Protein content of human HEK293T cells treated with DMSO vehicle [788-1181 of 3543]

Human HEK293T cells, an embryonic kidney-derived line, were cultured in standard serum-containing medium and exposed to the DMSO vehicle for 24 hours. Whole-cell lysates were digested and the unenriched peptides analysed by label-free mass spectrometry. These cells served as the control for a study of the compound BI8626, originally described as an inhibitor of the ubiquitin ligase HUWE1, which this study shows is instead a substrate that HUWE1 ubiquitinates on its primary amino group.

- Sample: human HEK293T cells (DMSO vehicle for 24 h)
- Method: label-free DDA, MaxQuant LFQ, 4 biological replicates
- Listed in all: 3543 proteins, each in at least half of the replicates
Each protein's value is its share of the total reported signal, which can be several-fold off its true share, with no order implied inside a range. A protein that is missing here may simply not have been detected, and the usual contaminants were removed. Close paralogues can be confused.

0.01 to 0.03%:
- AAMP Angio-associated migratory cell protein
- ABCF1 ATP-binding cassette sub-family F member 1
- ACADSB Short/branched chain specific acyl-CoA dehydrogenase, mitochondrial
- ACOT7 Cytosolic acyl coenzyme A thioester hydrolase
- ACTL6A Actin-like protein 6A
- ACTN1 Alpha-actinin-1
- ADD1 Alpha-adducin
- ADK Adenosine kinase
- ADSL Adenylosuccinate lyase
- AGPS Alkyldihydroxyacetonephosphate synthase, peroxisomal
- AHNAK Neuroblast differentiation-associated protein AHNAK
- AIP AH receptor-interacting protein
- ALDH1B1 Aldehyde dehydrogenase X, mitochondrial
- ALDH7A1 Alpha-aminoadipic semialdehyde dehydrogenase
- ANP32E Acidic leucine-rich nuclear phosphoprotein 32 family member E
- AP2A1 AP-2 complex subunit alpha-1
- AP3D1 AP-3 complex subunit delta-1
- APPL1 DCC-interacting protein 13-alpha
- ARF1/ARF3 ADP-ribosylation factor 1
- ARHGAP17 Rho GTPase-activating protein 17
- ARPC2 Actin-related protein 2/3 complex subunit 2
- ARPC4 Actin-related protein 2/3 complex subunit 4
- ATAD3A ATPase family AAA domain-containing protein 3A
- ATP5F1D ATP synthase F(1) complex subunit delta, mitochondrial
- ATP5ME ATP synthase F(0) complex subunit e, mitochondrial
- ATP5MG ATP synthase F(0) complex subunit g, mitochondrial
- ATP5PD ATP synthase peripheral stalk subunit d, mitochondrial
- ATP5PF ATP synthase peripheral stalk subunit F6, mitochondrial
- ATP6V1A V-type proton ATPase catalytic subunit A
- ATP6V1B2 V-type proton ATPase subunit B, brain isoform
- BANF1 Barrier-to-autointegration factor
- BAZ1B Tyrosine-protein kinase BAZ1B
- BLVRA Biliverdin reductase A
- BOLA2 BolA-like protein 2
- BSG Basigin
- BYSL Bystin
- BZW1 eIF5-mimic protein 2
- CALD1 Caldesmon
- CALM3/CALM2/CALM1 Calmodulin-3
- CCAR2 Cell cycle and apoptosis regulator protein 2
- CCDC47 PAT complex subunit CCDC47
- CCDC6 Coiled-coil domain-containing protein 6
- CDK4 Cyclin-dependent kinase 4
- CFL2 Cofilin-2
- CHTOP Chromatin target of PRMT1 protein
- CIRBP Cold-inducible RNA-binding protein
- CKAP2 Cytoskeleton-associated protein 2
- CLINT1 Clathrin interactor 1
- CLPB Mitochondrial disaggregase
- CLPX ATP-dependent clpX-like chaperone, mitochondrial
- CLTB Clathrin light chain B
- CNN3 Calponin-3
- CNPY2 Protein canopy homolog 2
- COPE Coatomer subunit epsilon
- COPS3 COP9 signalosome complex subunit 3
- CORO1C Coronin-1C
- COX17 Cytochrome c oxidase copper chaperone
- COX6B1 Cytochrome c oxidase subunit 6B1
- CPOX Oxygen-dependent coproporphyrinogen-III oxidase, mitochondrial
- CSNK2B Casein kinase II subunit beta
- CSTF2 Cleavage stimulation factor subunit 2
- CSTF2T Cleavage stimulation factor subunit 2 tau variant
- CTNND1 Catenin delta-1
- CTPS1 CTP synthase 1
- CUL1 Cullin-1
- CUL4B Cullin-4B
- DAZAP1 DAZ-associated protein 1
- DBNL Drebrin-like protein
- DCTN3 Dynactin subunit 3
- DCXR L-xylulose reductase
- DDOST Dolichyl-diphosphooligosaccharide--protein glycosyltransferase 48 kDa subunit
- DDT/DDTL D-dopachrome decarboxylase
- DDX27 Probable ATP-dependent RNA helicase DDX27
- DDX42 ATP-dependent RNA helicase DDX42
- DDX6 Probable ATP-dependent RNA helicase DDX6
- DENR Density-regulated protein
- DHX30 ATP-dependent RNA helicase DHX30
- DLAT Dihydrolipoyllysine-residue acetyltransferase component of pyruvate dehydrogenase complex, mitochondrial
- DLST Dihydrolipoyllysine-residue succinyltransferase component of 2-oxoglutarate dehydrogenase complex, mitochondrial
- DNAJC9 DnaJ homolog subfamily C member 9
- DPYSL2 Dihydropyrimidinase-related protein 2
- DRG1 Developmentally-regulated GTP-binding protein 1
- DSP Desmoplakin
- DTYMK Thymidylate kinase
- DYNC1I2 Cytoplasmic dynein 1 intermediate chain 2
- DYNC1LI1 Cytoplasmic dynein 1 light intermediate chain 1
- EBNA1BP2 Probable rRNA-processing protein EBP2
- ECH1 Delta(3,5)-Delta(2,4)-dienoyl-CoA isomerase, mitochondrial
- ECI1 Enoyl-CoA delta isomerase 1, mitochondrial
- ECI2 Enoyl-CoA delta isomerase 2
- ECPAS Proteasome adapter and scaffold protein ECM29
- EDC3 Enhancer of mRNA-decapping protein 3
- EDC4 Enhancer of mRNA-decapping protein 4
- EEA1 Early endosome antigen 1
- EIF2A Eukaryotic translation initiation factor 2A
- EIF4E Eukaryotic translation initiation factor 4E
- ERLIN2 Erlin-2
- ETF1 Eukaryotic peptide chain release factor subunit 1
- ETFB Electron transfer flavoprotein subunit beta
- EWSR1 RNA-binding protein EWS
- EXOSC10 Exosome complex component 10
- FAM120A Constitutive coactivator of PPAR-gamma-like protein 1
- FAM136A Protein FAM136A
- FAM50A Protein FAM50A
- FARSB Phenylalanine--tRNA ligase beta subunit
- FAU Ubiquitin-like FUBI-ribosomal protein eS30 fusion protein
- FDPS Farnesyl pyrophosphate synthase
- FHL1 Four and a half LIM domains protein 1
- FKBP1A Peptidyl-prolyl cis-trans isomerase FKBP1A
- FMR1 Fragile X messenger ribonucleoprotein 1
- FTSJ3 pre-rRNA 2'-O-ribose RNA methyltransferase FTSJ3
- GALK1 Galactokinase
- GATAD2A Transcriptional repressor p66-alpha
- GATAD2B Transcriptional repressor p66-beta
- GATD3 Glutamine amidotransferase-like class 1 domain-containing protein 3, mitochondrial
- GFM1 Elongation factor G, mitochondrial
- GFPT1 Glutamine--fructose-6-phosphate aminotransferase [isomerizing] 1
- GIGYF2 GRB10-interacting GYF protein 2
- GLS Glutaminase kidney isoform, mitochondrial
- GLUL Glutamine synthetase
- GMPPB Mannose-1-phosphate guanylyltransferase catalytic subunit beta
- GNAI3 Guanine nucleotide-binding protein G(i) subunit alpha-3
- GNG12 Guanine nucleotide-binding protein G(I)/G(S)/G(O) subunit gamma-12
- GNL3 Guanine nucleotide-binding protein-like 3
- GPKOW G-patch domain and KOW motifs-containing protein
- GRB2 Growth factor receptor-bound protein 2
- H2AC21 Histone H2A type 2-B
- HAGH Hydroxyacylglutathione hydrolase, mitochondrial
- HARS1 Histidine--tRNA ligase, cytoplasmic
- HAT1 Histone acetyltransferase type B catalytic subunit
- HDGFL2 Hepatoma-derived growth factor-related protein 2
- HMBS Porphobilinogen deaminase
- HMOX2 Heme oxygenase 2
- HTATSF1 17S U2 SnRNP complex component HTATSF1
- IARS2 Isoleucine--tRNA ligase, mitochondrial
- IDH2 Isocitrate dehydrogenase [NADP], mitochondrial
- IDH3A Isocitrate dehydrogenase [NAD] subunit alpha, mitochondrial
- IGF2R Cation-independent mannose-6-phosphate receptor
- IMPDH1 Inosine-5'-monophosphate dehydrogenase 1
- IRGQ Immunity-related GTPase family Q protein
- ITPA Inosine triphosphate pyrophosphatase
- JPT1 Jupiter microtubule associated homolog 1
- KCTD12 BTB/POZ domain-containing protein KCTD12
- KIF4A Chromosome-associated kinesin KIF4A
- KLC1 Kinesin light chain 1
- KLC2 Kinesin light chain 2
- KPNA6 Importin subunit alpha-7
- LAP3 Cytosol aminopeptidase
- LETM1 Mitochondrial proton/calcium exchanger protein
- LIN7C Protein lin-7 homolog C
- LONP1 Lon protease homolog, mitochondrial
- LRRFIP1 Leucine-rich repeat flightless-interacting protein 1
- LSM2 U6 snRNA-associated Sm-like protein LSm2
- LSM6 U6 snRNA-associated Sm-like protein LSm6
- LSM8 U6 snRNA-associated Sm-like protein LSm8
- MAGOH Protein mago nashi homolog
- MANF Mesencephalic astrocyte-derived neurotrophic factor
- MAP1A Microtubule-associated protein 1A
- MAPRE2 Microtubule-associated protein RP/EB family member 2
- MCMBP Mini-chromosome maintenance complex-binding protein
- MCTS1/MCTS2 Malignant T-cell-amplified sequence 1
- METAP1 Methionine aminopeptidase 1
- MPST 3-mercaptopyruvate sulfurtransferase
- MRI1 Methylthioribose-1-phosphate isomerase
- MSH2 DNA mismatch repair protein Msh2
- MTAP S-methyl-5'-thioadenosine phosphorylase
- MTCH2 Mitochondrial carrier homolog 2
- MTDH Protein LYRIC
- MYDGF Myeloid-derived growth factor
- MYL12A/MYL12B Myosin regulatory light chain 12A
- NANS N-acetylneuraminate-9-phosphate synthase
- NAPA Alpha-soluble NSF attachment protein
- NARS1 Asparagine--tRNA ligase, cytoplasmic
- NDUFA5 NADH dehydrogenase [ubiquinone] 1 alpha subcomplex subunit 5
- NDUFS1 NADH-ubiquinone oxidoreductase 75 kDa subunit, mitochondrial
- NEFM Neurofilament medium polypeptide
- NHERF1 Na(+)/H(+) exchange regulatory cofactor NHE-RF1
- NHLRC2 NHL repeat-containing protein 2
- NHP2 H/ACA ribonucleoprotein complex subunit 2
- NOMO3/NOMO2 BOS complex subunit NOMO3
- NOSIP Nitric oxide synthase-interacting protein
- NPC2 NPC intracellular cholesterol transporter 2
- NUCKS1 Nuclear ubiquitous casein and cyclin-dependent kinase substrate 1
- NUDT5 ADP-sugar pyrophosphatase
- NUP153 Nuclear pore complex protein Nup153
- NUP214 Nuclear pore complex protein Nup214
- NUP93 Nuclear pore complex protein Nup93
- NUTF2 Nuclear transport factor 2
- NXF1 Nuclear RNA export factor 1
- OTUB1 Ubiquitin thioesterase OTUB1
- PAFAH1B3 Platelet-activating factor acetylhydrolase IB subunit alpha1
- PAK2 Serine/threonine-protein kinase PAK 2
- PDAP1 28 kDa heat- and acid-stable phosphoprotein
- PDLIM5 PDZ and LIM domain protein 5
- PES1 Pescadillo homolog
- PEX19 Peroxisomal biogenesis factor 19
- PFDN5 Prefoldin subunit 5
- PFDN6 Prefoldin subunit 6
- PFKM ATP-dependent 6-phosphofructokinase, muscle type
- PGM3 Phosphoacetylglucosamine mutase
- PGP Glycerol-3-phosphate phosphatase
- PHF5A PHD finger-like domain-containing protein 5A
- PIN1 Peptidyl-prolyl cis-trans isomerase NIMA-interacting 1
- PITPNB Phosphatidylinositol transfer protein beta isoform
- PLRG1 Pleiotropic regulator 1
- PNPT1 Polyribonucleotide nucleotidyltransferase 1, mitochondrial
- POLR2B DNA-directed RNA polymerase II subunit RPB2
- POLR2E DNA-directed RNA polymerases I, II, and III subunit RPABC1
- PPAT Amidophosphoribosyltransferase
- PPIH Peptidyl-prolyl cis-trans isomerase H
- PPM1F Protein phosphatase 1F
- PPP1R12A Protein phosphatase 1 regulatory subunit 12A
- PPP1R8 Nuclear inhibitor of protein phosphatase 1
- PPP2CA Serine/threonine-protein phosphatase 2A catalytic subunit alpha isoform
- PPP2R2A Serine/threonine-protein phosphatase 2A 55 kDa regulatory subunit B alpha isoform
- PREP Prolyl endopeptidase
- PRMT1 Protein arginine N-methyltransferase 1
- PRPF3 U4/U6 small nuclear ribonucleoprotein Prp3
- PRPF40A Pre-mRNA-processing factor 40 homolog A
- PRPF6 Pre-mRNA-processing factor 6
- PSAP Prosaposin
- PSMC6 26S proteasome regulatory subunit 10B
- PSMD12 26S proteasome non-ATPase regulatory subunit 12
- PSMD14 26S proteasome non-ATPase regulatory subunit 14
- PSMD8 26S proteasome non-ATPase regulatory subunit 8
- PSME2 Proteasome activator complex subunit 2
- PTMS Parathymosin
- PYCR3 Pyrroline-5-carboxylate reductase 3
- RAB14 Ras-related protein Rab-14
- RAB4A Ras-related protein Rab-4A
- RAB5C Ras-related protein Rab-5C
- RAE1 mRNA export factor RAE1
- RANBP3 Ran-binding protein 3
- RAP1B/RAP1BL Ras-related protein Rap-1b
- RBM28 RNA-binding protein 28
- RCN1 Reticulocalbin-1
- RCN2 Reticulocalbin-2
- RIOK1 Serine/threonine-protein kinase RIO1
- RNF2 E3 ubiquitin-protein ligase RING2
- RNF20 E3 ubiquitin-protein ligase BRE1A
- RNPEP Aminopeptidase B
- RPA2 Replication protein A 32 kDa subunit
- RPA3 Replication protein A 14 kDa subunit
- RPL38 Large ribosomal subunit protein eL38
- RRP1B Ribosomal RNA processing protein 1 homolog B
- RTRAF RNA transcription, translation and transport factor protein
- SAFB2 Scaffold attachment factor B2
- SAP18 Histone deacetylase complex subunit SAP18
- SART3 Spliceosome associated factor 3, U4/U6 recycling protein
- SBDS Ribosome maturation protein SBDS
- SCAMP3 Secretory carrier-associated membrane protein 3
- SCFD1 Sec1 family domain-containing protein 1
- SCP2 Sterol carrier protein 2
- SCRN1 Secernin-1
- SDHB Succinate dehydrogenase [ubiquinone] iron-sulfur subunit, mitochondrial
- SEC13 Protein SEC13 homolog
- SEC22B Vesicle-trafficking protein SEC22b
- SEC23IP SEC23-interacting protein
- SEPTIN9 Septin-9
- SERPINH1 Serpin H1
- SF3A2 Splicing factor 3A subunit 2
- SH3BGRL Adapter SH3BGRL
- SH3GLB1 Endophilin-B1
- SLC16A1 Monocarboxylate transporter 1
- SLC1A5 Neutral amino acid transporter B(0)
- SLC4A1AP Kanadaptin
- SLIRP SRA stem-loop-interacting RNA-binding protein, mitochondrial
- SMAP Small acidic protein
- SMNDC1 Survival of motor neuron-related-splicing factor 30
- SMU1 WD40 repeat-containing protein SMU1
- SNAP29 Synaptosomal-associated protein 29
- SNRNP40 U5 small nuclear ribonucleoprotein 40 kDa protein
- SNRPA U1 small nuclear ribonucleoprotein A
- SNRPB2 U2 small nuclear ribonucleoprotein B''
- SNRPC U1 small nuclear ribonucleoprotein C
- SNRPD1 Small nuclear ribonucleoprotein Sm D1
- SNW1 SNW domain-containing protein 1
- SNX2 Sorting nexin-2
- SNX5 Sorting nexin-5
- SNX6 Sorting nexin-6
- SPAG9 C-Jun-amino-terminal kinase-interacting protein 4
- SQSTM1 Sequestosome-1
- SRI Sorcin
- SRP19 Signal recognition particle 19 kDa protein
- SRP54 Signal recognition particle subunit SRP54
- SRP68 Signal recognition particle subunit SRP68
- SRPRB Signal recognition particle receptor subunit beta
- SRRM1 Serine/arginine repetitive matrix protein 1
- SRSF11 Serine/arginine-rich splicing factor 11
- SRSF5 Serine/arginine-rich splicing factor 5
- SRSF6 Serine/arginine-rich splicing factor 6
- STK26 Serine/threonine-protein kinase 26
- STX12 Syntaxin-12
- SUCLG1 Succinate--CoA ligase [ADP/GDP-forming] subunit alpha, mitochondrial
- SUCLG2 Succinate--CoA ligase [GDP-forming] subunit beta, mitochondrial
- SUPT5H Transcription elongation factor SPT5
- TBCB Tubulin-folding cofactor B
- TCERG1 Transcription elongation regulator 1
- TFG Protein TFG
- TFRC Transferrin receptor protein 1
- THUMPD1 THUMP domain-containing protein 1
- TIMM13 Mitochondrial import inner membrane translocase subunit Tim13
- TIMM9 Mitochondrial import inner membrane translocase subunit Tim9
- TIPRL TIP41-like protein
- TMA7/TMA7B Translation machinery-associated protein 7
- TMED10 Transmembrane emp24 domain-containing protein 10
- TMSB10 Thymosin beta-10
- TNPO1 Transportin-1
- TOMM34 Mitochondrial import receptor subunit TOM34
- TOMM70 Mitochondrial import receptor subunit TOM70
- TOP2B DNA topoisomerase 2-beta
- TOR1AIP1 Torsin-1A-interacting protein 1
- TP53 Cellular tumor antigen p53
- TPP1 Tripeptidyl-peptidase 1
- TPX2 Targeting protein for Xklp2
- TRA2B Transformer-2 protein homolog beta
- TRIP6 Thyroid receptor-interacting protein 6
- TRMT10C tRNA methyltransferase 10 homolog C
- TRMT112 Multifunctional methyltransferase subunit TRM112-like protein
- TSFM Elongation factor Ts, mitochondrial
- TTC1 Tetratricopeptide repeat protein 1
- TTC4 Tetratricopeptide repeat protein 4
- TUBB2A Tubulin beta-2A chain
- TXNDC17 Thioredoxin domain-containing protein 17
- UBA6 Ubiquitin-like modifier-activating enzyme 6
- UBE2C Ubiquitin-conjugating enzyme E2 C
- UBE2I SUMO-conjugating enzyme UBC9
- UBE2L3 Ubiquitin-conjugating enzyme E2 L3
- UBE2O (E3-independent) E2 ubiquitin-conjugating enzyme
- UBQLN4 Ubiquilin-4
- UBR4 E3 ubiquitin-protein ligase UBR4
- UBTF Nucleolar transcription factor 1
- UBXN1 UBX domain-containing protein 1
- UCHL5 Ubiquitin carboxyl-terminal hydrolase isozyme L5
- UMPS Uridine 5'-monophosphate synthase
- UNC45A Protein unc-45 homolog A
- UQCRB Cytochrome b-c1 complex subunit 7
- USP10 Ubiquitin carboxyl-terminal hydrolase 10
- USP14 Ubiquitin carboxyl-terminal hydrolase 14
- USP5 Ubiquitin carboxyl-terminal hydrolase 5
- UTP18 U3 small nucleolar RNA-associated protein 18 homolog
- VAPA Vesicle-associated membrane protein-associated protein A
- VAPB Vesicle-associated membrane protein-associated protein B/C
- VBP1 Prefoldin subunit 3
- VDAC3 Non-selective voltage-gated ion channel VDAC3
- VPS28 Vacuolar protein sorting-associated protein 28 homolog
- VPS35 Vacuolar protein sorting-associated protein 35
- WDR77 Methylosome protein WDR77
- XPNPEP1 Xaa-Pro aminopeptidase 1
- YLPM1 YLP motif-containing protein 1
- ZC3H11A Zinc finger CCCH domain-containing protein 11A
- ZC3HAV1 Zinc finger CCCH-type antiviral protein 1
- ZNF503 Zinc finger protein 503
- ZYX Zyxin

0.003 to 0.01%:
- APEH Acylamino-acid-releasing enzyme
- APMAP Adipocyte plasma membrane-associated protein
- BRD2 Bromodomain-containing protein 2
- CBX5 Chromobox protein homolog 5
- CRYZ Quinone oxidoreductase
- CTBP2 C-terminal-binding protein 2
- CYC1 Cytochrome c1, heme protein, mitochondrial
- DECR1 2,4-dienoyl-CoA reductase [(3E)-enoyl-CoA-producing], mitochondrial
- DSG2 Desmoglein-2
- EPB41L3 Band 4.1-like protein 3
- GCLM Glutamate--cysteine ligase regulatory subunit
- GGCT Gamma-glutamylcyclotransferase
- GRSF1 G-rich sequence factor 1
- HCCS Holocytochrome c-type synthase
- HELLS Lymphoid-specific helicase
- HMGA2 High mobility group protein HMGI-C
- LARP1 La-related protein 1
- MFAP1 Microfibrillar-associated protein 1
- MRPL12 Large ribosomal subunit protein bL12m
- MRPL13 Large ribosomal subunit protein uL13m
- MSH6 DNA mismatch repair protein Msh6
- NT5DC1 5'-nucleotidase domain-containing protein 1
- NUDT11 Diphosphoinositol polyphosphate phosphohydrolase 3-beta
- PAPSS1 Bifunctional 3'-phosphoadenosine 5'-phosphosulfate synthase 1
- PDCD11 Protein RRP5 homolog
- PIN4 Peptidyl-prolyl cis-trans isomerase NIMA-interacting 4
- POLR1C DNA-directed RNA polymerases I and III subunit RPAC1
- PPA2 Inorganic pyrophosphatase 2, mitochondrial
- PUM1 Pumilio homolog 1
- RRP12 RRP12-like protein
- SART1 U4/U6.U5 tri-snRNP-associated protein 1
- SCRIB Protein scribble homolog
- SF3B5 Splicing factor 3B subunit 5
- SRM Spermidine synthase
- TBCE Tubulin-specific chaperone E
- UTP14A U3 small nucleolar RNA-associated protein 14 homolog A
- WDR12 Ribosome biogenesis protein WDR12
- WDR87 WD repeat-containing protein 87
- YTHDC1 YTH domain-containing protein 1
- ZFR Zinc finger RNA-binding protein